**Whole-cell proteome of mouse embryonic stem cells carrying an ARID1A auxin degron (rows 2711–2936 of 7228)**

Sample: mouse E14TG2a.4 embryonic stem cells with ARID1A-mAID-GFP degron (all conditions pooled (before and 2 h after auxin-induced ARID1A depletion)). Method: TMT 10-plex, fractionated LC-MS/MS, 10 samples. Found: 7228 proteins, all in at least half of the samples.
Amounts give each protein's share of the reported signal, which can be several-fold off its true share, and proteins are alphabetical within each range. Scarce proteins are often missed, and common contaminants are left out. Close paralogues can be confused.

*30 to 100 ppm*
{"Gene": "Aacs", "Protein": "Acetoacetyl-CoA synthetase"}
{"Gene": "Abr", "Protein": "Active breakpoint cluster region-related protein"}
{"Gene": "Abracl", "Protein": "Costars family protein ABRACL"}
{"Gene": "Abt1", "Protein": "Activator of basal transcription 1"}
{"Gene": "Acad11", "Protein": "Acyl-CoA dehydrogenase family member 11"}
{"Gene": "Acbd6", "Protein": "Acyl-CoA-binding domain-containing protein 6"}
{"Gene": "Adat1", "Protein": "tRNA-specific adenosine deaminase 1"}
{"Gene": "Ado", "Protein": "2-aminoethanethiol dioxygenase"}
{"Gene": "Adpgk", "Protein": "ADP-dependent glucokinase"}
{"Gene": "Afg3l1", "Protein": "Mitochondrial inner membrane m-AAA protease component AFG3L1"}
{"Gene": "Agrn", "Protein": "Agrin"}
{"Gene": "Aip", "Protein": "AH receptor-interacting protein"}
{"Gene": "Ak1", "Protein": "Adenylate kinase isoenzyme 1"}
{"Gene": "Als2", "Protein": "Alsin"}
{"Gene": "Anp32b", "Protein": "Acidic leucine-rich nuclear phosphoprotein 32 family member B"}
{"Gene": "Arhgap17", "Protein": "Rho GTPase-activating protein 17"}
{"Gene": "Arhgdib", "Protein": "Rho GDP-dissociation inhibitor 2"}
{"Gene": "Arih2", "Protein": "E3 ubiquitin-protein ligase ARIH2"}
{"Gene": "Arl6", "Protein": "ADP-ribosylation factor-like protein 6"}
{"Gene": "Arpc5", "Protein": "Actin-related protein 2/3 complex subunit 5"}
{"Gene": "Arrb2", "Protein": "Beta-arrestin-2"}
{"Gene": "As3mt", "Protein": "Arsenite methyltransferase"}
{"Gene": "Atad1", "Protein": "Outer mitochondrial transmembrane helix translocase"}
{"Gene": "Atad5", "Protein": "ATPase family AAA domain-containing protein 5"}
{"Gene": "Ate1", "Protein": "Arginyl-tRNA--protein transferase 1"}
{"Gene": "Atg12", "Protein": "Ubiquitin-like protein ATG12"}
{"Gene": "Atg2a", "Protein": "Autophagy-related protein 2 homolog A"}
{"Gene": "Atp5me", "Protein": "ATP synthase F(0) complex subunit e, mitochondrial"}
{"Gene": "Atp5mk", "Protein": "ATP synthase F(0) complex subunit k, mitochondrial"}
{"Gene": "Atp6v1d", "Protein": "V-type proton ATPase subunit D"}
{"Gene": "Bard1", "Protein": "BRCA1-associated RING domain protein 1"}
{"Gene": "Bckdk", "Protein": "Branched-chain alpha-ketoacid dehydrogenase kinase"}
{"Gene": "Bin2", "Protein": "Bridging integrator 2"}
{"Gene": "Birc5", "Protein": "Baculoviral IAP repeat-containing protein 5"}
{"Gene": "Brk1", "Protein": "Protein BRICK1"}
{"Gene": "Cactin", "Protein": "Splicing factor Cactin"}
{"Gene": "Camk2g", "Protein": "Calcium/calmodulin-dependent protein kinase type II subunit gamma"}
{"Gene": "Cbfb", "Protein": "Core-binding factor subunit beta"}
{"Gene": "Ccdc86", "Protein": "Coiled-coil domain-containing protein 86"}
{"Gene": "Cdc37l1", "Protein": "Hsp90 co-chaperone Cdc37-like 1"}
{"Gene": "Cfl2", "Protein": "Cofilin-2"}
{"Gene": "Chchd2", "Protein": "Coiled-coil-helix-coiled-coil-helix domain-containing protein 2"}
{"Gene": "Chek2", "Protein": "Serine/threonine-protein kinase Chk2"}
{"Gene": "Chka", "Protein": "Choline kinase alpha"}
{"Gene": "Chuk", "Protein": "Inhibitor of nuclear factor kappa-B kinase subunit alpha"}
{"Gene": "Cisd3", "Protein": "CDGSH iron-sulfur domain-containing protein 3, mitochondrial"}
{"Gene": "Clp1", "Protein": "Polyribonucleotide 5'-hydroxyl-kinase Clp1"}
{"Gene": "Clptm1", "Protein": "Putative lipid scramblase CLPTM1"}
{"Gene": "Cmtr1", "Protein": "Cap-specific mRNA (nucleoside-2'-O-)-methyltransferase 1"}
{"Gene": "Cnot11", "Protein": "CCR4-NOT transcription complex subunit 11"}
{"Gene": "Cog5", "Protein": "Conserved oligomeric Golgi complex subunit 5"}
{"Gene": "Cog6", "Protein": "Conserved oligomeric Golgi complex subunit 6"}
{"Gene": "Cops7a", "Protein": "COP9 signalosome complex subunit 7a"}
{"Gene": "Cops8", "Protein": "COP9 signalosome complex subunit 8"}
{"Gene": "Cotl1", "Protein": "Coactosin-like protein"}
{"Gene": "Cpne1", "Protein": "Copine-1"}
{"Gene": "Cpsf7", "Protein": "Cleavage and polyadenylation specificity factor subunit 7"}
{"Gene": "Crebbp", "Protein": "Histone lysine acetyltransferase CREBBP"}
{"Gene": "Crlf3", "Protein": "Cytokine receptor-like factor 3"}
{"Gene": "Crot", "Protein": "Peroxisomal carnitine O-octanoyltransferase"}
{"Gene": "Csk", "Protein": "Tyrosine-protein kinase CSK"}
{"Gene": "Ctnnal1", "Protein": "Alpha-catulin"}
{"Gene": "Ctsl", "Protein": "Procathepsin L"}
{"Gene": "Dbn1", "Protein": "Drebrin"}
{"Gene": "Dclk2", "Protein": "Serine/threonine-protein kinase DCLK2"}
{"Gene": "Ddx59", "Protein": "Probable ATP-dependent RNA helicase DDX59"}
{"Gene": "Dhx32", "Protein": "Putative pre-mRNA-splicing factor ATP-dependent RNA helicase DHX32"}
{"Gene": "Dhx33", "Protein": "ATP-dependent RNA helicase DHX33"}
{"Gene": "Dnajc10", "Protein": "DnaJ homolog subfamily C member 10"}
{"Gene": "Dnajc5", "Protein": "DnaJ homolog subfamily C member 5"}
{"Gene": "Dpy30", "Protein": "Protein dpy-30 homolog"}
{"Gene": "Dpysl3", "Protein": "Dihydropyrimidinase-related protein 3"}
{"Gene": "Drosha", "Protein": "Ribonuclease 3"}
{"Gene": "E2f4", "Protein": "Transcription factor E2F4"}
{"Gene": "Eci2", "Protein": "Enoyl-CoA delta isomerase 2"}
{"Gene": "Edrf1", "Protein": "Erythroid differentiation-related factor 1"}
{"Gene": "Ei24", "Protein": "Etoposide-induced protein 2.4"}
{"Gene": "Eif4ebp1", "Protein": "Eukaryotic translation initiation factor 4E-binding protein 1"}
{"Gene": "Elmo2", "Protein": "Engulfment and cell motility protein 2"}
{"Gene": "Epcam", "Protein": "Epithelial cell adhesion molecule"}
{"Gene": "Esyt2", "Protein": "Extended synaptotagmin-2"}
{"Gene": "Etfdh", "Protein": "Electron transfer flavoprotein-ubiquinone oxidoreductase, mitochondrial"}
{"Gene": "Fam114a2", "Protein": "Protein FAM114A2"}
{"Gene": "Fam162a", "Protein": "Protein FAM162A"}
{"Gene": "Fam83d", "Protein": "Protein FAM83D"}
{"Gene": "Fbxo2", "Protein": "F-box only protein 2"}
{"Gene": "Fech", "Protein": "Ferrochelatase, mitochondrial"}
{"Gene": "Firrm", "Protein": "FIGNL1-interacting regulator of recombination and mitosis"}
{"Gene": "Fkbp11", "Protein": "Peptidyl-prolyl cis-trans isomerase FKBP11"}
{"Gene": "Fkbp15", "Protein": "FK506-binding protein 15"}
{"Gene": "Fnbp1l", "Protein": "Formin-binding protein 1-like"}
{"Gene": "Fsaf1", "Protein": "40S small subunit processome assembly factor 1"}
{"Gene": "Gabpb1", "Protein": "GA-binding protein subunit beta-1"}
{"Gene": "Gak", "Protein": "Cyclin-G-associated kinase"}
{"Gene": "Gale", "Protein": "UDP-glucose 4-epimerase"}
{"Gene": "Gfpt1", "Protein": "Glutamine--fructose-6-phosphate aminotransferase [isomerizing] 1"}
{"Gene": "Gnb2", "Protein": "Guanine nucleotide-binding protein G(I)/G(S)/G(T) subunit beta-2"}
{"Gene": "Gpatch8", "Protein": "G patch domain-containing protein 8"}
{"Gene": "Gprin3", "Protein": "G protein-regulated inducer of neurite outgrowth 3"}
{"Gene": "Gpx1", "Protein": "Glutathione peroxidase 1"}
{"Gene": "Gsk3a", "Protein": "Glycogen synthase kinase-3 alpha"}
{"Gene": "Herc2", "Protein": "E3 ubiquitin-protein ligase HERC2"}
{"Gene": "Hibadh", "Protein": "3-hydroxyisobutyrate dehydrogenase, mitochondrial"}
{"Gene": "Hip1", "Protein": "Huntingtin-interacting protein 1"}
{"Gene": "Hjurp", "Protein": "Holliday junction recognition protein"}
{"Gene": "Hltf", "Protein": "Helicase-like transcription factor"}
{"Gene": "Hmgn5", "Protein": "High mobility group nucleosome-binding domain-containing protein 5"}
{"Gene": "Hp1bp3", "Protein": "Heterochromatin protein 1-binding protein 3"}
{"Gene": "Hs1bp3", "Protein": "HCLS1-binding protein 3"}
{"Gene": "Ilk", "Protein": "Scaffold protein ILK"}
{"Gene": "Inpp5d", "Protein": "Phosphatidylinositol 3,4,5-trisphosphate 5-phosphatase 1"}
{"Gene": "Ints10", "Protein": "Integrator complex subunit 10"}
{"Gene": "Itgav", "Protein": "Integrin alpha-V"}
{"Gene": "Itpk1", "Protein": "Inositol-tetrakisphosphate 1-kinase"}
{"Gene": "Itsn2", "Protein": "Intersectin-2"}
{"Gene": "Katna1", "Protein": "Katanin p60 ATPase-containing subunit A1"}
{"Gene": "Kin", "Protein": "DNA/RNA-binding protein KIN17"}
{"Gene": "Klc4", "Protein": "Kinesin light chain 4"}
{"Gene": "L2hgdh", "Protein": "L-2-hydroxyglutarate dehydrogenase, mitochondrial"}
{"Gene": "Ldah", "Protein": "Lipid droplet-associated hydrolase"}
{"Gene": "Llgl1", "Protein": "Lethal(2) giant larvae protein homolog 1"}
{"Gene": "Llph", "Protein": "Protein LLP homolog"}
{"Gene": "Lsm2", "Protein": "U6 snRNA-associated Sm-like protein LSm2"}
{"Gene": "Ly75", "Protein": "Lymphocyte antigen 75"}
{"Gene": "Lzic", "Protein": "Protein LZIC"}
{"Gene": "Map7", "Protein": "Ensconsin"}
{"Gene": "Mapkapk3", "Protein": "MAP kinase-activated protein kinase 3"}
{"Gene": "Mapre2", "Protein": "Microtubule-associated protein RP/EB family member 2"}
{"Gene": "Maz", "Protein": "Myc-associated zinc finger protein"}
{"Gene": "Med16", "Protein": "Mediator of RNA polymerase II transcription subunit 16"}
{"Gene": "Mon2", "Protein": "Protein MON2 homolog"}
{"Gene": "Mphosph6", "Protein": "M-phase phosphoprotein 6"}
{"Gene": "Mrpl41", "Protein": "Large ribosomal subunit protein mL41"}
{"Gene": "Mrpl48", "Protein": "Large ribosomal subunit protein mL48"}
{"Gene": "Mrps10", "Protein": "Small ribosomal subunit protein uS10m"}
{"Gene": "Mrps15", "Protein": "Small ribosomal subunit protein uS15m"}
{"Gene": "Mrps26", "Protein": "Small ribosomal subunit protein mS26"}
{"Gene": "Msh3", "Protein": "DNA mismatch repair protein Msh3"}
{"Gene": "Mtmr9", "Protein": "Myotubularin-related protein 9"}
{"Gene": "Naa16", "Protein": "N-alpha-acetyltransferase 16, NatA auxiliary subunit"}
{"Gene": "Nadk2", "Protein": "NAD kinase 2, mitochondrial"}
{"Gene": "Naxe", "Protein": "NAD(P)H-hydrate epimerase"}
{"Gene": "Ncbp2", "Protein": "Nuclear cap-binding protein subunit 2"}
{"Gene": "Ndufa12", "Protein": "NADH dehydrogenase [ubiquinone] 1 alpha subcomplex subunit 12"}
{"Gene": "Ndufa2", "Protein": "NADH dehydrogenase [ubiquinone] 1 alpha subcomplex subunit 2"}
{"Gene": "Ndufa6", "Protein": "NADH dehydrogenase [ubiquinone] 1 alpha subcomplex subunit 6"}
{"Gene": "Ndufb5", "Protein": "NADH dehydrogenase [ubiquinone] 1 beta subcomplex subunit 5, mitochondrial"}
{"Gene": "Ndufb7", "Protein": "NADH dehydrogenase [ubiquinone] 1 beta subcomplex subunit 7"}
{"Gene": "Ngdn", "Protein": "Neuroguidin"}
{"Gene": "Nras", "Protein": "GTPase NRas"}
{"Gene": "Nsa2", "Protein": "Ribosome biogenesis protein NSA2 homolog"}
{"Gene": "Odf2", "Protein": "Outer dense fiber protein 2"}
{"Gene": "Ogfod1", "Protein": "Prolyl 3-hydroxylase OGFOD1"}
{"Gene": "Ogfr", "Protein": "Opioid growth factor receptor"}
{"Gene": "Osgep", "Protein": "tRNA N6-adenosine threonylcarbamoyltransferase"}
{"Gene": "Pcca", "Protein": "Propionyl-CoA carboxylase alpha chain, mitochondrial"}
{"Gene": "Pcyt1a", "Protein": "Choline-phosphate cytidylyltransferase A"}
{"Gene": "Pdhx", "Protein": "Pyruvate dehydrogenase protein X component, mitochondrial"}
{"Gene": "Pdlim7", "Protein": "PDZ and LIM domain protein 7"}
{"Gene": "Pdzd11", "Protein": "PDZ domain-containing protein 11"}
{"Gene": "Pex11b", "Protein": "Peroxisomal membrane protein 11B"}
{"Gene": "Phf6", "Protein": "PHD finger protein 6"}
{"Gene": "Pias2", "Protein": "E3 SUMO-protein ligase PIAS2"}
{"Gene": "Plekhf2", "Protein": "Pleckstrin homology domain-containing family F member 2"}
{"Gene": "Plscr1", "Protein": "Phospholipid scramblase 1"}
{"Gene": "Pnkp", "Protein": "Bifunctional polynucleotide phosphatase/kinase"}
{"Gene": "Polb", "Protein": "DNA polymerase beta"}
{"Gene": "Ppme1", "Protein": "Protein phosphatase methylesterase 1"}
{"Gene": "Ppp1r8", "Protein": "Nuclear inhibitor of protein phosphatase 1"}
{"Gene": "Prepl", "Protein": "Prolyl endopeptidase-like"}
{"Gene": "Prkaa1", "Protein": "5'-AMP-activated protein kinase catalytic subunit alpha-1"}
{"Gene": "Prpf39", "Protein": "Pre-mRNA-processing factor 39"}
{"Gene": "Psmg2", "Protein": "Proteasome assembly chaperone 2"}
{"Gene": "Ptgr2", "Protein": "Prostaglandin reductase 2"}
{"Gene": "Ptms", "Protein": "Parathymosin"}
{"Gene": "Qtrt1", "Protein": "Queuine tRNA-ribosyltransferase catalytic subunit 1"}
{"Gene": "Ranbp17", "Protein": "Ran-binding protein 17"}
{"Gene": "Ranbp9", "Protein": "Ran-binding protein 9"}
{"Gene": "Rdh11", "Protein": "Retinol dehydrogenase 11"}
{"Gene": "Rhot1", "Protein": "Mitochondrial Rho GTPase 1"}
{"Gene": "Rida", "Protein": "2-iminobutanoate/2-iminopropanoate deaminase"}
{"Gene": "Rpp38", "Protein": "Ribonuclease P protein subunit p38"}
{"Gene": "Rpp40", "Protein": "Ribonuclease P protein subunit p40"}
{"Gene": "Rps6ka3", "Protein": "Ribosomal protein S6 kinase alpha-3"}
{"Gene": "Scyl2", "Protein": "SCY1-like protein 2"}
{"Gene": "Sec63", "Protein": "Translocation protein SEC63 homolog"}
{"Gene": "Setd2", "Protein": "Histone-lysine N-methyltransferase SETD2"}
{"Gene": "Sh3glb2", "Protein": "Endophilin-B2"}
{"Gene": "Sinhcaf", "Protein": "SIN3-HDAC complex-associated factor"}
{"Gene": "Slc29a1", "Protein": "Equilibrative nucleoside transporter 1"}
{"Gene": "Slc7a3", "Protein": "Cationic amino acid transporter 3"}
{"Gene": "Smad2", "Protein": "Mothers against decapentaplegic homolog 2"}
{"Gene": "Smg5", "Protein": "Nonsense-mediated mRNA decay factor SMG5"}
{"Gene": "Smn1", "Protein": "Survival motor neuron protein"}
{"Gene": "Smpd2", "Protein": "Sphingomyelin phosphodiesterase 2"}
{"Gene": "Snap23", "Protein": "Synaptosomal-associated protein 23"}
{"Gene": "Sos1", "Protein": "Son of sevenless homolog 1"}
{"Gene": "Spry4", "Protein": "Protein sprouty homolog 4"}
{"Gene": "Srek1", "Protein": "Splicing regulatory glutamine/lysine-rich protein 1"}
{"Gene": "Ssr4", "Protein": "Translocon-associated protein subunit delta"}
{"Gene": "Stn1", "Protein": "CST complex subunit STN1"}
{"Gene": "Stt3b", "Protein": "Dolichyl-diphosphooligosaccharide--protein glycosyltransferase subunit STT3B"}
{"Gene": "Tefm", "Protein": "Transcription elongation factor, mitochondrial"}
{"Gene": "Timm9", "Protein": "Mitochondrial import inner membrane translocase subunit Tim9"}
{"Gene": "Tiprl", "Protein": "TIP41-like protein"}
{"Gene": "Tomm22", "Protein": "Mitochondrial import receptor subunit TOM22 homolog"}
{"Gene": "Tox4", "Protein": "TOX high mobility group box family member 4"}
{"Gene": "Trappc12", "Protein": "Trafficking protein particle complex subunit 12"}
{"Gene": "Trappc3", "Protein": "Trafficking protein particle complex subunit 3"}
{"Gene": "Trim27", "Protein": "Zinc finger protein RFP"}
{"Gene": "Trmt10a", "Protein": "tRNA methyltransferase 10 homolog A"}
{"Gene": "Ttc1", "Protein": "Tetratricopeptide repeat protein 1"}
{"Gene": "Tubgcp3", "Protein": "Gamma-tubulin complex component 3"}
{"Gene": "Txn2", "Protein": "Thioredoxin, mitochondrial"}
{"Gene": "Txndc12", "Protein": "Thioredoxin domain-containing protein 12"}
{"Gene": "Txnip", "Protein": "Thioredoxin-interacting protein"}
{"Gene": "Ube2g1", "Protein": "Ubiquitin-conjugating enzyme E2 G1"}
{"Gene": "Ube2q2", "Protein": "Ubiquitin-conjugating enzyme E2 Q2"}
{"Gene": "Vps35l", "Protein": "VPS35 endosomal protein-sorting factor-like"}
{"Gene": "Vps41", "Protein": "Vacuolar protein sorting-associated protein 41 homolog"}
{"Gene": "Wdr37", "Protein": "WD repeat-containing protein 37"}
{"Gene": "Xrcc1", "Protein": "DNA repair protein XRCC1"}
{"Gene": "Xrn1", "Protein": "5'-3' exoribonuclease 1"}
{"Gene": "Zc2hc1a", "Protein": "Zinc finger C2HC domain-containing protein 1A"}
{"Gene": "Znf512", "Protein": "Zinc finger protein 512"}
{"Gene": "Znhit6", "Protein": "Box C/D snoRNA protein 1"}